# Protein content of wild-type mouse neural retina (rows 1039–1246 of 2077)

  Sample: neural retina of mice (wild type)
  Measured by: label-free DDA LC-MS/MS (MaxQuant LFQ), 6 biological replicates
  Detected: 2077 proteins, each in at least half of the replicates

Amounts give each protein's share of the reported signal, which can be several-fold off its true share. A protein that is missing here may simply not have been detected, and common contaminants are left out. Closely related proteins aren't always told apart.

Nap1l4: 65 ppm; Clu: 65 ppm; Rpl4: 65 ppm; Eif3i: 65 ppm; Ppp1cc: 65 ppm; Pcnp: 65 ppm; Tra2a: 65 ppm; Gap43: 64 ppm; Atp5mk: 64 ppm; Luc7l3: 64 ppm; Adk: 64 ppm; Txn: 64 ppm; Snd1: 63 ppm.
Snrpa1: 63 ppm; Cdk5: 63 ppm; Dnaja1: 63 ppm; Rps11: 62 ppm; Twf1: 62 ppm; H1-1: 62 ppm; Psmb3: 62 ppm; Gng5: 62 ppm; Sec23a: 61 ppm; Cops6: 61 ppm; Sncg: 61 ppm; Lsm2: 61 ppm; Fbxo2: 61 ppm.
Lin7c: 61 ppm, detected in 5 of 6; Rps10: 60 ppm; Rcn1: 60 ppm; Hint2: 60 ppm; Akr1e2: 60 ppm; Cyfip2/Cyfip1: 60 ppm; Ndufs5: 59 ppm; Mpc2: 59 ppm; Atic: 59 ppm; Rpl18a: 59 ppm; Kcnb1: 59 ppm; Col2a1: 59 ppm; Cops3: 58 ppm.
Zfr: 58 ppm; Naxd: 58 ppm; Ipo7: 58 ppm; Rnmt: 58 ppm; Kgd4: 58 ppm; Nefm: 58 ppm; Cpt2: 58 ppm; Dnajc8: 58 ppm; Syn2: 57 ppm; Lonp1: 57 ppm; Znf207: 57 ppm; Arpc3: 57 ppm; Iars1: 57 ppm.
Gmps: 57 ppm; Myg1: 57 ppm; Rab3c: 57 ppm; Ank3: 57 ppm; Mxra7: 57 ppm; Ddx19a: 57 ppm; Acsl3: 57 ppm; Rab18: 57 ppm; Rbbp7: 56 ppm, detected in 5 of 6; Dnmt3a: 56 ppm; Lrpprc: 56 ppm; Glyr1: 56 ppm; Psmd7: 56 ppm.
Rpl3: 55 ppm; Vps26b: 55 ppm; Timm44: 55 ppm; Thumpd1: 55 ppm; Rpl7: 55 ppm; Psma2: 55 ppm; Lsm4: 55 ppm; Epm2aip1: 54 ppm; Cpt1a: 54 ppm; Ndufb3: 54 ppm; Rpl31: 54 ppm; Pafah1b3: 54 ppm; Mtpn: 54 ppm.
Ipo5: 54 ppm; Dpp3: 53 ppm; Rer1: 53 ppm; Khdrbs3: 53 ppm; Rbx1: 53 ppm; Nomo1: 53 ppm; Ddx42: 53 ppm; Erp44: 53 ppm; Macf1: 52 ppm; Psmd4: 52 ppm, detected in 5 of 6; Prpsap2: 52 ppm; Tpd52: 52 ppm; Dhdh: 52 ppm.
Alg2: 52 ppm; Nae1: 51 ppm; Crip2: 51 ppm, detected in 5 of 6; Eif3f: 51 ppm; Nucb1: 51 ppm; Sf3a2: 51 ppm; Sri: 51 ppm; Hars1: 51 ppm; Dtd1: 51 ppm; Pnn: 51 ppm; Prpf6: 51 ppm; Gsk3b: 51 ppm; Thyn1: 50 ppm.
Uba3: 50 ppm; Gucy1b1: 50 ppm; Klc1: 50 ppm; Add2: 50 ppm; Myl12b: 50 ppm; Hsdl1: 50 ppm; Usp14: 50 ppm; Vps29: 50 ppm; Nudt3: 50 ppm; Rps21: 50 ppm; RtcA: 50 ppm; Cdkn1b: 50 ppm; Rpl9: 50 ppm.
H1-5: 49 ppm; Dynll1: 49 ppm; Ppp5c: 49 ppm; Csrp1: 49 ppm; Hdhd2: 49 ppm; Dusp3: 49 ppm; Cdc42ep4: 49 ppm; Cdh2: 48 ppm; Cops5: 48 ppm; Pgam5: 48 ppm, detected in 5 of 6; Uggt1: 48 ppm; Tmem65: 48 ppm; Gng13: 48 ppm, detected in 5 of 6.
Gng3: 48 ppm; Tm9sf2: 48 ppm; Usp7: 48 ppm; Ppil1: 48 ppm; Nrxn3: 48 ppm; Ppm1b: 48 ppm; Sarm1: 48 ppm; Rdx: 47 ppm; Bag6: 47 ppm; Bsn: 47 ppm; Inpp1: 47 ppm; Fis1: 47 ppm; Ndufb1: 47 ppm, detected in 4 of 6.
Scrn2: 47 ppm; Crabp1: 47 ppm; Ncam2: 46 ppm; Pc: 46 ppm; Dpp6: 46 ppm; Ttll12: 46 ppm; Enoph1: 46 ppm; Eif3a: 46 ppm; Clasp2: 46 ppm; Ubqln2: 46 ppm; Tomm22: 46 ppm; Flna: 46 ppm; Aldh3a2: 46 ppm.
Rbm25: 46 ppm; Rpl6: 46 ppm; Stam: 45 ppm; RO60: 45 ppm; Mydgf: 45 ppm; Anp32b: 45 ppm; Rab5a: 45 ppm; Gng7: 45 ppm; Ndufs4: 45 ppm; Gps1: 45 ppm; Ppp1r1a: 45 ppm; Acp1: 45 ppm; Ube2o: 45 ppm.
Lsm6: 45 ppm; Txnrd1: 45 ppm; Edf1: 45 ppm; Sugt1: 45 ppm; Nt5e: 44 ppm; Appl1: 44 ppm; Slc2a3: 44 ppm; H1-0: 44 ppm, detected in 5 of 6; Pds5b: 43 ppm; Ezr: 43 ppm; Caprin1: 43 ppm; Ptbp1: 43 ppm; Paics: 43 ppm.
Gpr37: 43 ppm; Snrpd1: 43 ppm, detected in 5 of 6; Ubtf: 43 ppm; Creb1: 43 ppm; Plrg1: 43 ppm; Hras: 43 ppm; Ppp2r2a: 43 ppm; Arf4: 43 ppm; Eif3b: 43 ppm; Kpna4: 43 ppm; Crx: 42 ppm; Rheb: 42 ppm; Txndc5: 42 ppm.
Tmod2: 42 ppm; Cnn3: 42 ppm; Slc4a10: 42 ppm; Me2: 41 ppm; Ttyh1: 41 ppm; Cfdp1: 41 ppm, detected in 4 of 6; Polr2a: 41 ppm; Pnp: 41 ppm; Ensa: 41 ppm; Mbnl2: 41 ppm, detected in 5 of 6; Cisd2: 41 ppm; Parp1: 41 ppm; Actn1: 41 ppm.